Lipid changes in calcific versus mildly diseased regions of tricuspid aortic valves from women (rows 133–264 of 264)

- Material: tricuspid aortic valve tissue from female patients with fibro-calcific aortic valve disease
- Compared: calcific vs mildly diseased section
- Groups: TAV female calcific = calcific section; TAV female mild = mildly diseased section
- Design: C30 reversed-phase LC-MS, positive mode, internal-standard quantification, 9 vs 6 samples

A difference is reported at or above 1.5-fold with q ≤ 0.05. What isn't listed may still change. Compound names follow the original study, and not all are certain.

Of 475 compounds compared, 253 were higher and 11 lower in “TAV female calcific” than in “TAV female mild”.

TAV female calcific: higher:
- Cer 18:0;O3/22:0	3.9×, 9/9 agree, q=0.0001
- Cer 18:1;O2/24:1	3.9×, 9/9 agree, q=4e-05
- SM 43:3;O2	3.9×, 9/9 agree, q=2e-05
- Cer 18:2;O2/24:1	3.9×, 9/9 agree, q=1e-05
- Cer 18:2;O2/23:0	3.9×, 9/9 agree, q=3e-05
- Cer 18:0;O3/24:1	3.9×, 9/9 agree, q=0.0001
- SM 30:0;O2	3.8×, 9/9 agree, q=0.0005
- Cer 18:0;O2/20:0	3.8×, 9/9 agree, q=0.0002
- GM3 36:2;O2	3.8×, 9/9 agree, q=0.0007
- SM 41:2;O2	3.8×, 9/9 agree, q=7e-06
- CE 20:4	3.8×, 9/9 agree, q=3e-05
- Hex2Cer 18:1;O2/24:1	3.8×, 9/9 agree, q=0.0002
- Cer 18:1;O2/23:0	3.7×, 9/9 agree, q=3e-05
- GM3 34:0;O2	3.7×, 9/9 agree, q=0.02
- SM 40:0;O2	3.7×, 9/9 agree, q=3e-05
- LPE 16:0	3.7×, 9/9 agree, q=8e-06
- SM 39:1;O2	3.6×, 9/9 agree, q=2e-05
- SM 35:2;O2	3.6×, 9/9 agree, q=8e-06
- SM 36:3;O2	3.6×, 9/9 agree, q=2e-05
- SM 36:1;O3	3.6×, 9/9 agree, q=0.0001
- LPE 18:0	3.6×, 9/9 agree, q=3e-06
- Hex2Cer 18:1;O2/16:0	3.5×, 9/9 agree, q=7e-05
- SM 41:1;O2	3.5×, 9/9 agree, q=2e-05
- LPE P-18:0	3.4×, 9/9 agree, q=2e-06
- SM 42:1;O4	3.4×, 9/9 agree, q=5e-05
- TG 62:9	3.4×, 9/9 agree, q=4e-05
- SM 31:1;O2	3.4×, 9/9 agree, q=0.0001
- LPE P-16:0	3.3×, 9/9 agree, q=6e-06
- SM 43:2;O2	3.3×, 9/9 agree, q=5e-05
- SM 39:2;O2	3.3×, 9/9 agree, q=2e-05
- CE 18:1	3.3×, 9/9 agree, q=3e-05
- SM 42:1;O3	3.2×, 9/9 agree, q=3e-05
- DG 36:5	3.2×, 9/9 agree, q=0.0001
- DG 18:1_20:1	3.2×, 9/9 agree, q=4e-06
- Cer 18:0;O3/23:0	3.2×, 9/9 agree, q=0.0006
- SM 35:0;O2	3.2×, 9/9 agree, q=0.0001
- Hex2Cer 18:1;O2/20:0	3.2×, 9/9 agree, q=0.02
- DG 36:2	3.1×, 9/9 agree, q=2e-06
- SM 44:1;O2	3.1×, 9/9 agree, q=4e-05
- Cer 18:0;O2/18:0	3.1×, 9/9 agree, q=0.002
- SM 40:2;O2	3×, 9/9 agree, q=8e-06
- SM 44:2;O2	3×, 9/9 agree, q=3e-05
- LPI 18:1	3×, 9/9 agree, q=0.01
- Cer 18:0;O2/22:0	3×, 9/9 agree, q=0.0004
- Hex2Cer 18:1;O2/22:0	2.9×, 9/9 agree, q=0.002
- Cer 18:0;O2/24:0	2.9×, 9/9 agree, q=0.0002
- Hex1Cer 36:1;O2	2.9×, 9/9 agree, q=0.001
- SM 43:1;O2	2.9×, 9/9 agree, q=0.0002
- Hex1Cer 18:1;O2/16:0	2.8×, 9/9 agree, q=8e-05
- TG 60:9	2.8×, 9/9 agree, q=0.003
- Cholesterol	2.8×, 9/9 agree, q=1e-05
- SM 38:0;O2	2.8×, 9/9 agree, q=0.0002
- SM 42:3;O2	2.8×, 9/9 agree, q=1e-05
- CE 18:2	2.8×, 9/9 agree, q=0.0001
- Cer 18:0;O2/23:0	2.8×, 9/9 agree, q=0.0001
- DG 34:3	2.7×, 9/9 agree, q=0.0001
- SM 42:1;O2	2.7×, 9/9 agree, q=4e-05
- GM3 18:1;O2/16:0	2.7×, 9/9 agree, q=0.002
- DG 40:6	2.7×, 9/9 agree, q=2e-05
- SM 40:1;O3	2.7×, 9/9 agree, q=0.0002
- SM 38:2;O2	2.7×, 9/9 agree, q=0.0001
- SM 34:0;O2	2.7×, 9/9 agree, q=8e-05
- DG 36:3	2.6×, 9/9 agree, q=6e-06
- SM 37:2;O2	2.5×, 9/9 agree, q=0.0004
- PC 18:0_20:2	2.5×, 9/9 agree, q=0.0007
- SM 40:1;O2	2.4×, 9/9 agree, q=0.0001
- LPE 18:1	2.4×, 9/9 agree, q=0.001
- SM 42:2;O3	2.4×, 9/9 agree, q=0.0002
- GM3 38:2;O2	2.4×, 9/9 agree, q=0.02
- Cer 18:1;O2/19:0	2.3×, 9/9 agree, q=0.008
- DG 33:1	2.3×, 9/9 agree, q=0.002
- GM3 40:2;O2	2.3×, 8/9 agree, q=0.008
- DG 38:6	2.3×, 9/9 agree, q=9e-05
- PI 17:0_18:2	2.3×, 8/9 agree, q=0.008
- Hex1Cer 19:1;O2/24:0	2.3×, 9/9 agree, q=0.03
- TG 53:6	2.3×, 9/9 agree, q=0.01
- DG 36:1	2.2×, 9/9 agree, q=0.0001
- TG 51:5	2.2×, 9/9 agree, q=0.02
- SM 36:2;O3	2.2×, 9/9 agree, q=0.002
- TG 55:7	2.2×, 9/9 agree, q=0.01
- SM 37:1;O2	2.2×, 9/9 agree, q=0.001
- LPI 20:4	2.2×, 9/9 agree, q=0.02
- TG 60:8	2.2×, 9/9 agree, q=0.0003
- Cer 18:1;O/18:0	2.2×, 9/9 agree, q=0.001
- DG 32:1	2.2×, 8/9 agree, q=0.02
- TG 57:7	2.2×, 8/9 agree, q=0.03
- DG 18:0_22:4	2.1×, 9/9 agree, q=0.0002
- GM3 18:1;O2/18:0	2.1×, 8/9 agree, q=0.02
- Cer 18:2;O2/18:0	2.1×, 9/9 agree, q=0.01
- SM 38:1;O2	2.1×, 9/9 agree, q=0.001
- PC O-16:0_16:0	2.1×, 9/9 agree, q=0.001
- DG 34:2	2×, 9/9 agree, q=0.0002
- PI 16:0_22:6	2×, 9/9 agree, q=0.003
- PC O-18:0_16:0	2×, 8/9 agree, q=0.003
- TG 57:6	2×, 9/9 agree, q=0.02
- Cer 18:0;O3/24:0	2×, 9/9 agree, q=0.01
- TG 58:9	2×, 9/9 agree, q=0.004
- PG 18:2_22:6	2×, 8/9 agree, q=0.02
- DG 34:1	2×, 9/9 agree, q=0.003
- SM 35:1;O2	2×, 9/9 agree, q=0.001
- TG 56:9	1.9×, 8/9 agree, q=0.009
- LPI 18:0	1.9×, 7/9 agree, q=0.05
- PI 16:0_16:1	1.9×, 9/9 agree, q=0.008
- GM3 42:2;O2	1.9×, 8/9 agree, q=0.02
- TG 56:8	1.9×, 9/9 agree, q=0.005
- GM3 42:1;O2	1.8×, 8/9 agree, q=0.03
- Cer 18:1;O2/18:0	1.8×, 9/9 agree, q=0.02
- TG 56:7	1.8×, 9/9 agree, q=0.004
- SM 42:2;O2	1.8×, 9/9 agree, q=0.001
- PC O-16:0_18:1	1.8×, 9/9 agree, q=0.002
- TG 54:8	1.8×, 9/9 agree, q=0.03
- PE 18:0_20:2	1.8×, 8/9 agree, q=0.03
- DG 18:0_22:5	1.8×, 8/9 agree, q=0.01
- PC 20:4_20:4	1.8×, 8/9 agree, q=0.009
- PC P-16:0_18:2	1.8×, 8/9 agree, q=0.03
- TG 55:6	1.8×, 9/9 agree, q=0.02
- TG 58:8	1.8×, 9/9 agree, q=0.02
- TG 54:6	1.7×, 9/9 agree, q=0.01
- TG 53:5	1.7×, 9/9 agree, q=0.03
- SM 36:2;O2	1.7×, 9/9 agree, q=0.003
- TG 58:7	1.7×, 9/9 agree, q=0.03
- PI 18:0_22:6	1.7×, 9/9 agree, q=0.005
- SM 36:0;O2	1.7×, 9/9 agree, q=0.02
- PG 18:1_22:6	1.7×, 9/9 agree, q=0.03
- TG 52:5	1.7×, 9/9 agree, q=0.04
- PC O-18:0_20:4	1.6×, 7/9 agree, q=0.04
- TG 54:7	1.6×, 9/9 agree, q=0.03
- SM 34:1;O2	1.6×, 9/9 agree, q=0.004
- TG 52:4	1.6×, 9/9 agree, q=0.04
- PC 18:0_20:5	1.6×, 7/9 agree, q=0.04
- TG 56:6	1.6×, 9/9 agree, q=0.02
- TG 54:5	1.5×, 8/9 agree, q=0.05